**Saccharomyces cerevisiae Aspartic proteinase MKC7 (MKC7)**

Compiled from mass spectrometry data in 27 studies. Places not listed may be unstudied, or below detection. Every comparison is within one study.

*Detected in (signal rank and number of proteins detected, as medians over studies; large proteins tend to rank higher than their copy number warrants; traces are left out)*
cultured cells — no. 1900 of 3800 (24 studies, middle half 1500 to 2300)

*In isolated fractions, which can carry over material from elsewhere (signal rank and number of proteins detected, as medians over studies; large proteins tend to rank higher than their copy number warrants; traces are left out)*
cultured cells, 6,000 g pellet — no. 850 of 4000 (1 study)
cultured cells, 12,000 g pellet — no. 870 of 3600 (1 study)
cultured cells, 1,000 g pellet — no. 1000 of 3900 (1 study)
cultured cells, 3,000 g pellet — no. 1100 of 3900 (1 study)

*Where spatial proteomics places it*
plasma membrane — yeast cells

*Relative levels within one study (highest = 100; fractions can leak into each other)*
fractions of cultured cells: 6,000 g pellet 100, 1,000 g pellet 84, 3,000 g pellet 73, 12,000 g pellet 69, down to 78,000 g pellet 2

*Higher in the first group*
Saccharomyces cerevisiae cultures (total lysate) | 37 °C for 30 min vs 25 °C | 5.8x (n=3)
soluble fraction of Saccharomyces cerevisiae cultures | 37 °C for 30 min vs 25 °C | 2.3x (n=6)
Saccharomyces cerevisiae cells | 2 h recovery vs YPE growth, wild type | 1.6x (n=3)

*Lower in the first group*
wild-type Saccharomyces cerevisiae cells grown in SCD medium | tunicamycin (4 h) vs untreated | 1.6x (n=4)
wild-type Saccharomyces cerevisiae cells grown in SCD medium | tunicamycin (4 h) vs untreated, in rpn4 deletion cells | 1.5x (n=4)
mitochondria isolated from Saccharomyces cerevisiae YPH499 cells | 37 °C vs 23 °C in wild type | 3x (n=4)

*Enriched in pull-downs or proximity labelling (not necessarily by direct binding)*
streptavidin pull-downs from Saccharomyces cerevisiae cells | Tpk2-TurboID pull-down vs wild type without TurboID | quantified only in Tpk2-TurboID (n=2)